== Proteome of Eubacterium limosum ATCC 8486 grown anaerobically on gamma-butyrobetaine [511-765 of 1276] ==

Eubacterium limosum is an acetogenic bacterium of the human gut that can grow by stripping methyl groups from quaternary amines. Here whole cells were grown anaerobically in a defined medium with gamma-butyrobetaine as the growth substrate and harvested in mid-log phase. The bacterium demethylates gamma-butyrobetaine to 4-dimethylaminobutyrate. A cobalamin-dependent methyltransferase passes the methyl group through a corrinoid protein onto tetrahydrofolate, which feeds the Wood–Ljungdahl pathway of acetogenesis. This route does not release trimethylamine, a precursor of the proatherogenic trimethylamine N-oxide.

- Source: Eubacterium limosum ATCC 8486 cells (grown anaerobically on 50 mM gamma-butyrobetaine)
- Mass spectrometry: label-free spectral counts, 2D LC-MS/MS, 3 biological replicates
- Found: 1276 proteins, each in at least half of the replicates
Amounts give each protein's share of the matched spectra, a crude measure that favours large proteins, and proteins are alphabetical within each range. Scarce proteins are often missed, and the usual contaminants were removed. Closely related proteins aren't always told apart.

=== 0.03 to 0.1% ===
gene_name,accession,name
accC,A0ABT5UJ75,Biotin carboxylase
acpP,A0AAC9QW15,Acyl carrier protein
argF,A0A6N3HB99,Ornithine carbamoyltransferase
aroB,A0A6N3FHL0,3-dehydroquinate synthase
aroD,A0ABT5UUH1,3-dehydroquinate dehydratase
aroF_1,A0A6N3FU46,Phospho-2-dehydro-3-deoxyheptonate aldolase
B2M23_00235,A0AAC9QR72,5-formyltetrahydrofolate cyclo-ligase
B2M23_00240,A0AAC9QQY6,tetrahydrofolate synthase
B2M23_00505,A0AAC9W1I8,histidine kinase
B2M23_00640,A0AAC9QRE2,Thioredoxin reductase
B2M23_00975,A0AAC9QRI2,Lactate utilization protein
B2M23_01000,A0AAC9W1M5,Alkaline-shock protein
B2M23_01030,A0AAC9QRG6,ABC transporter substrate-binding protein
B2M23_01215,A0AAC9QRK9,Aldolase
B2M23_01250,A0AAC9W1Q6,Exodeoxyribonuclease III
B2M23_01295,A0AAC9QR84,RNA methyltransferase
B2M23_02015,A0AAC9QRH1,Exopolyphosphatase
B2M23_02260,A0AAC9QRA0,HTH-type transcriptional regulatory protein TyrR
B2M23_03895,A0AAC9QS55,Type I-B CRISPR-associated protein Cas5
B2M23_04055,A0AAC9W1J6,PTS glucitol/sorbitol transporter subunit IIB
B2M23_04065,A0AAC9W282,Phosphocarrier protein HPr
B2M23_04475,A0AAC9QSC6,Methylmalonyl-CoA mutase
B2M23_04490,A0AAC9W2A7,DUF362 domain-containing protein
B2M23_04655,A0AAC9W1N6,Aldehyde:ferredoxin oxidoreductase
B2M23_04895,A0AAC9W2D0,UPF0182 protein B2M23_04895
B2M23_05765,A0A0U2WQM6,GntR family transcriptional regulator
B2M23_05825,A0AAC9QSS5,Protease
B2M23_05935,A0AAC9QT03,Nicotinate phosphoribosyltransferase
B2M23_05950,A0AAC9W2G5,Ribose 5-phosphate isomerase B
B2M23_06705,A0AAC9W2U4,Rhodanese-like domain-containing protein
B2M23_07160,A0AAC9QT59,Alpha-glycosidase
B2M23_07180,A0AAC9QTC6,"Alpha-1,4 glucan phosphorylase"
B2M23_07210,A0AAC9QTE0,Cell envelope-related transcriptional attenuator domain-containing protein
B2M23_07250,A0AAC9QTE5,Glycosyl transferase family 2
B2M23_07255,A0AAC9QTH5,UDP-glucose 6-dehydrogenase
B2M23_07340,A0AAC9W260,Peptide ABC transporter ATP-binding protein
B2M23_07655,A0AAC9QTS5,Thioredoxin
B2M23_07660,A0AAC9QTJ9,Hpt domain-containing protein
B2M23_07945,A0AAC9QTT3,Sel1 repeat family protein
B2M23_08755,A0AAC9QU35,ABC transporter ATP-binding protein
B2M23_08820,A0AAC9W372,GTP diphosphokinase
B2M23_08900,A0AAC9W340,Alpha/beta hydrolase
B2M23_08985,A0AAC9W342,Farnesyl diphosphate synthase
B2M23_09225,A0AAC9W3A1,FAD-binding oxidoreductase
B2M23_09565,A0AAC9W3C2,DNA repair protein RecN
B2M23_09760,A0AAC9QU83,Uncharacterized protein
B2M23_09820,A0AAC9W388,Bifunctional folate synthesis protein
B2M23_09825,A0AAC9W3E6,Dihydropteroate synthase
B2M23_09855,A0AAC9QUB2,Uncharacterized protein
B2M23_10070,A0AAC9W3B1,Alkaline-shock protein
B2M23_10235,A0A0U3G785,Fur family transcriptional regulator
B2M23_10335,A0AAC9QUH3,aspartate kinase
B2M23_10570,A0AAC9W376,ATP-binding protein
B2M23_10615,A0AAC9QUK7,Fe-S oxidoreductase
B2M23_10725,A0AAC9QUK9,Flavin reductase
B2M23_10745,A0AAC9W3K5,Uncharacterized protein
B2M23_10880,A0AAC9QUM3,Carbohydrate kinase
B2M23_10885,A0AAC9W2T4,Bacterial toxin RNase RnlA/LsoA DBD domain-containing protein
B2M23_10900,A0AAC9W3L8,Molybdopterin molybdenumtransferase
B2M23_10905,A0AAC9W3F5,Molybdopterin molybdenumtransferase
B2M23_11060,A0AAC9W3G5,1-(5-phosphoribosyl)-5-amino-4-imidazole-carboxylate carboxylase
B2M23_11170,A0AAC9QV25,Bacteriophage T5 Orf172 DNA-binding domain-containing protein
B2M23_11365,A0AAC9QY15,Phage tail protein
B2M23_11395,A0AAC9QUM9,Uncharacterized protein
B2M23_11435,A0AAC9W3P8,Filamentous hemagglutinin
B2M23_11695,A0AAC9QUZ7,2-oxoacid ferredoxin oxidoreductase
B2M23_11945,A0AAC9QV12,Bifunctional metallophosphatase/5'-nucleotidase
B2M23_12015,A0AAC9QUX5,FAD-binding oxidoreductase
B2M23_12405,A0AAC9QV87,Alcohol dehydrogenase
B2M23_12540,A0AAC9QV75,Amino acid-binding protein
B2M23_12845,A0AAC9QVA9,Transcriptional regulator
B2M23_13075,A0AAC9QUV8,DUF6376 family protein
B2M23_13105,A0AAC9W379,AAA domain (Dynein-related subfamily)
B2M23_13145,A0A0U3EE56,DNA-binding transcriptional regulator
B2M23_13150,A0AAC9QUW8,alanine transaminase
B2M23_13215,A0AAC9QVJ8,Dihydrolipoyl dehydrogenase
B2M23_13945,A0AAC9W3Z3,Uncharacterized protein
B2M23_13980,A0A0U3FDK3,DUF1667 domain-containing protein
B2M23_14035,A0AAC9QVX0,Wzz/FepE/Etk N-terminal domain-containing protein
B2M23_14090,A0AAC9W3T0,Stage 0 sporulation protein A homolog
B2M23_14155,A0AAC9QVR0,Carboxyl-terminal protease
B2M23_14885,A0AAC9QW72,Type I restriction enzyme endonuclease subunit
B2M23_15235,A0AAC9W468,3-oxoacyl-[acyl-carrier-protein] synthase 2
B2M23_15275,A0AAC9QWL2,P-type Ca(2+) transporter
B2M23_15395,A0AAC9W4E6,ATP-binding protein
B2M23_15480,A0AAC9QWC0,GH25 family lysozyme
B2M23_15645,A0AAC9W495,Histidinol-phosphatase
B2M23_16225,A0AAC9QWC4,choloylglycine hydrolase
B2M23_17155,A0AAC9QX03,Flotillin family protein
B2M23_17465,A0AAC9W4I5,YozE family protein
B2M23_17665,A0AAC9QXC4,V-type ATP synthase subunit F
B2M23_17880,A0AAC9W4G6,Anaerobic sulfite reductase subunit A
B2M23_18370,A0AAC9W4P8,Ferredoxin
B2M23_18505,A0AAC9QYF8,Uncharacterized protein
B2M23_18580,A0A0U3FR85,Amino acid-binding protein
B2M23_18690,A0AAC9W4R6,UDP-glucose 6-dehydrogenase
B2M23_18875,A0AAC9QXK2,Dihydropyrimidinase
B2M23_18960,A0AAC9QWQ9,NimC/NimA family protein
B2M23_19225,A0AAC9QXJ8,NUDIX domain-containing protein
B2M23_19500,A0AAC9QXW5,Serine acetyltransferase
B2M23_19740,A0AAC9W5A0,EFR1 family ferrodoxin
B2M23_19815,A0AAC9QZ82,Methionine gamma-lyase family protein
B2M23_20155,A0AAC9W5E0,Cytidylate kinase
bcp,A0AAC9QU84,thioredoxin-dependent peroxiredoxin
bfmBAB,A0A6N3CHD2,2-oxoisovalerate dehydrogenase subunit beta
carA,A0A6N3A6W4,Carbamoyl phosphate synthase small chain
ccpA_2,A0A6N3G4T1,Catabolite control protein A
cinA,A0A6N3GXI2,Putative competence-damage inducible protein
clpP,A0AAC9QTI1,ATP-dependent Clp protease proteolytic subunit
coaBC,A0ABT5UML6,Coenzyme A biosynthesis bifunctional protein CoaBC
cobB,A0AAC9QY94,NAD-dependent protein deacetylase
cobJ,A0AAC9QUV4,Precorrin-3B C(17)-methyltransferase
cobQ,A0A6N3F8S1,Cobyric acid synthase
cobT,A0A0K1TQD7,Nicotinate-nucleotide--dimethylbenzimidazole phosphoribosyltransferase
cysM,A0AAC9W502,cysteine synthase
dapH,A0A6N3ACC7,"2,3,4,5-tetrahydropyridine-2,6-dicarboxylate N-acetyltransferase"
deoC1_1,A0A6N3GRC2,Deoxyribose-phosphate aldolase
der,A0A6N3G939,GTPase Der
dhaM,A0AAC9QRG1,phosphoenolpyruvate--glycerone phosphotransferase
DmdB,A0A6N3HKT8,3-isopropylmalate dehydratase small subunit
ELLFYP34_00264,A0A6N3F4S5,Iron hydrogenase 1
ELLFYP34_02411,A0A6N3B273,Uncharacterized protein
ELLFYP34_02852,A0A6N3CUK4,Metal-dependent hydrolase
ELLFYP34_03291,A0A6N3E6K9,Prephenate dehydrogenase
ffh,A0AAC9W485,Signal recognition particle protein
folE,A0ABT5ULY3,GTP cyclohydrolase 1
ftsE,A0AAC9QW66,Cell division ATP-binding protein FtsE
ftsH4,A0A6N3HJQ0,ATP-dependent zinc metalloprotease FtsH
ftsY,A0AAC9W3V3,Signal recognition particle receptor FtsY
gatC,A0A0U3G1G9,Aspartyl/glutamyl-tRNA(Asn/Gln) amidotransferase subunit C
glnA,A0AAC9QT36,Glutamine synthetase
grpE,A0A6N3B3G3,Protein GrpE
grxC,A0A6N3HK20,Glutaredoxin
gyrA,A0A6N3DR09,DNA gyrase subunit A
gyrB,A0A6N3DMJ0,DNA gyrase subunit B
hemL,A0AAC9QZ25,"Glutamate-1-semialdehyde 2,1-aminomutase"
hisB,A0AAC9QSD8,Imidazoleglycerol-phosphate dehydratase
hisC,A0ABT5USQ0,Histidinol-phosphate aminotransferase
hisD,A0ABT5UTX3,Histidinol dehydrogenase
hisF,A0AAC9QSK2,Imidazole glycerol phosphate synthase subunit HisF
hisG,A0AAC9QSL6,ATP phosphoribosyltransferase
hisH,A0ABT5US54,Imidazole glycerol phosphate synthase subunit HisH
hisI,A0AAC9QSN9,Histidine biosynthesis bifunctional protein HisIE
hydG,A0ABT5ULQ7,[FeFe] hydrogenase H-cluster radical SAM maturase HydG
khpB,A0A6N3DV91,RNA-binding protein KhpB
kynB_3,A0A6N3GC63,Kynurenine formamidase
lon1_2,A0A6N3BF45,Lon protease
lysA,A0A6N3HFT7,Diaminopimelate decarboxylase
lysC_1,A0A6N3AEN6,Aspartokinase
metG_2,A0A6N3DT89,Methionine--tRNA ligase
mfd,A0AAC9QTP6,Transcription-repair-coupling factor
miaB,A0ABT5UPX2,tRNA-2-methylthio-N(6)-dimethylallyladenosine synthase
mtnP,A0A6N3FB36,S-methyl-5'-thioadenosine phosphorylase
murC,A0ABT5UVH3,UDP-N-acetylmuramate--L-alanine ligase
paaK_2,A0A6N3DCA7,Phenylacetate-coenzyme A ligase
pheS,A0A6N3H2V5,Phenylalanine--tRNA ligase alpha subunit
prfA,A0A6N3AZM7,Peptide chain release factor 1
PTZ04_01990,A0ABT5UJE9,NADP-dependent malic enzyme
PTZ04_04100,A0ABT5UL34,NIL domain-containing protein
PTZ04_04765,A0ABT5UKX4,MBL fold metallo-hydrolase
PTZ04_05035,A0ABT5UL42,M18 family aminopeptidase
PTZ04_05720,A0ABT5ULH1,2-hydroxyacid dehydrogenase
PTZ04_07040,A0ABT5UMA6,YgeY family selenium metabolism-linked hydrolase
PTZ04_07135,A0ABT5UM78,V-type ATPase subunit
PTZ04_07860,A0ABT5UNA4,Penicillin-binding transpeptidase domain-containing protein
PTZ04_10055,A0ABT5UNT0,ATP-binding cassette domain-containing protein
PTZ04_11980,A0ABT5UPU0,UPF0291 protein PTZ04_11980
PTZ04_13020,A0ABT5UQI1,Aminopeptidase
PTZ04_17065,A0ABT5USW4,Phosphate propanoyltransferase
PTZ04_17290,A0ABT5UTC4,Threonylcarbamoyl-AMP synthase
PTZ04_18790,A0ABT5UTK5,Sigma 54-interacting transcriptional regulator
PTZ04_19215,A0ABT5UTV2,LysR family transcriptional regulator
PTZ04_19520,A0ABT5UU17,VOC family protein
purA,A0A6N3A833,Adenylosuccinate synthetase
purE,A0A0U3EGU2,N5-carboxyaminoimidazole ribonucleotide mutase
pyrB,A0AAC9W2I9,Aspartate carbamoyltransferase
pyrH,A0A0U3FE51,Uridylate kinase
rnfD,A0AAC9QXP9,Ion-translocating oxidoreductase complex subunit D
rplK,A0A0U3EMC8,Large ribosomal subunit protein uL11
rplN,A0A0U3EDC3,Large ribosomal subunit protein uL14
rplO,A0A0U3FTW8,Large ribosomal subunit protein uL15
rplP,A0A0U3E602,Large ribosomal subunit protein uL16
rplQ,A0AAC9QT67,Large ribosomal subunit protein bL17
rplU,A0AAC9QWN6,Large ribosomal subunit protein bL21
rplW,A0A0U3FNA4,Large ribosomal subunit protein uL23
rpmA,A0A0U3FZ35,Large ribosomal subunit protein bL27
rpmE,A0A0U3ECH4,Large ribosomal subunit protein bL31
rpoZ,A0AAC9QUC9,DNA-directed RNA polymerase subunit omega
rpsI,A0AAC9W2T3,Small ribosomal subunit protein uS9
rpsO,A0A0U2MFP4,Small ribosomal subunit protein uS15
rpsS,A0A0U3FBE2,Small ribosomal subunit protein uS19
rpsU,A0A0U3GC77,Small ribosomal subunit protein bS21
ssb,A0AAC9W251,Single-stranded DNA-binding protein
tal,A0A6N3B3T4,Probable transaldolase
trpB,A0ABT5UJV6,Tryptophan synthase beta chain
trxA,A0AAC9QRG8,Thioredoxin
upp,A0AAC9QXS5,Uracil phosphoribosyltransferase
uvrB,A0ABT5UUB4,UvrABC system protein B
walK_1,A0A6N3F491,histidine kinase
ychF,A0AAC9W4F8,Ribosome-binding ATPase YchF
yjjK_1,A0A6N3HLE6,Putative ABC transporter ATP-binding protein YjjK

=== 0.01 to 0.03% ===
symbol,protein_id,protein_name
argJ,A0ABT5UMS9,Arginine biosynthesis bifunctional protein ArgJ
B2M23_00020,A0AAC9W1N4,DUF4355 domain-containing protein
B2M23_01955,A0AAC9QRM4,Triosephosphate isomerase
B2M23_02170,A0AAC9QRI7,LysR family transcriptional regulator
B2M23_04905,A0AAC9W2G4,Type 1 encapsulin shell protein
B2M23_05465,A0AAC9W2J0,Sorbitol dehydrogenase
B2M23_05575,A0AAC9QSS3,Methyltransferase
B2M23_07415,A0AAC9QTF0,Arsenical resistance operon transcriptional repressor ArsD
B2M23_07915,A0AAC9W294,Serine/threonine protein phosphatase
B2M23_08340,A0AAC9QTR1,Fatty acid-binding protein DegV
B2M23_08760,A0A0U3FYU8,ABC transporter ATP-binding protein
B2M23_09900,A0AAC9W396,Hydroxymethylpyrimidine/phosphomethylpyrimidine kinase
B2M23_10370,A0AAC9W2Q2,PTS glucose transporter subunit IIA
B2M23_10635,A0AAC9QUJ2,L-ribulose-5-phosphate 4-epimerase
B2M23_11065,A0AAC9QUR3,TIGR00299 family protein
B2M23_12445,A0AAC9W3I1,dITP/XTP pyrophosphatase
B2M23_13200,A0AAC9W4S4,Pyruvate dehydrogenase
B2M23_14830,A0AAC9W442,Uncharacterized protein
B2M23_14905,A0AAC9W3J8,Uncharacterized protein
B2M23_15265,A0AAC9QVK0,ABC transporter ATP-binding protein
B2M23_15605,A0AAC9QW79,Fe-S-containing hydro-lyase
B2M23_16035,A0AAC9W4A6,NAD(P)H-dependent oxidoreductase subunit E
B2M23_16995,A0AAC9QWL1,Cyclase
B2M23_17185,A0AAC9QX76,Desulfoferrodoxin
B2M23_18740,A0A0U3FFA0,ATPase
B2M23_18795,A0AAC9QXB4,Selenium metabolism protein
B2M23_19705,A0AAC9QY62,Alpha/beta hydrolase
B2M23_20125,A0AAC9QXT7,Fibronectin type III domain protein
B2M23_20365,A0AAC9QYN0,Exopolyphosphatase
B2M23_20745,A0AAC9QYG7,N-acetylmuramoyl-L-alanine amidase
cbiA,A0ABT5UPR4,"Cobyrinate a,c-diamide synthase"
cshA,A0A6N3C0V6,RNA helicase
dnaA,A0A6N3DWS6,Chromosomal replication initiator protein DnaA
dpaL,A0ABT5UMM7,Diaminopropionate ammonia-lyase
ELLFYP34_02373,A0A6N3BAR4,DUF3786 domain-containing protein
ELLFYP34_02521,A0A6N3BF52,SipW-cognate class signal peptide
ELLFYP34_03863,A0A6N3GDY1,Tetratricopeptide repeat protein
ELLFYP34_03882,A0A6N3GEU8,Thymidylate kinase
fabG,A0AAC9W4D5,3-oxoacyl-[acyl-carrier-protein] reductase
glmU,A0A6N3C2A5,Bifunctional protein GlmU
infC,A0A6N3H199,Translation initiation factor IF-3
mnmE,A0AAC9QRX1,tRNA modification GTPase MnmE
phnX,A0AAC9QWH4,Phosphonoacetaldehyde hydrolase
PTZ04_00545,A0ABT5UIV2,N-acetyltransferase
PTZ04_06885,A0ABT5UMJ7,Class II fructose-bisphosphate aldolase
PTZ04_13270,A0ABT5UQS3,Phosphoenolpyruvate hydrolase family protein
pyrF,A0A6N2Z5B3,Orotidine 5'-phosphate decarboxylase
rho,A0ABT5UM71,Transcription termination factor Rho
ribBA,A0ABT5UN70,Riboflavin biosynthesis protein RibBA
rpsR,A0A0U3G3L8,Small ribosomal subunit protein bS18
trpC,A0A6N3G8Z9,Indole-3-glycerol phosphate synthase
trpE,A0ABT5UJD0,Anthranilate synthase component 1
trpS,A0AAC9W2Z0,Tryptophan--tRNA ligase
xpt,A0AAC9QV49,Xanthine phosphoribosyltransferase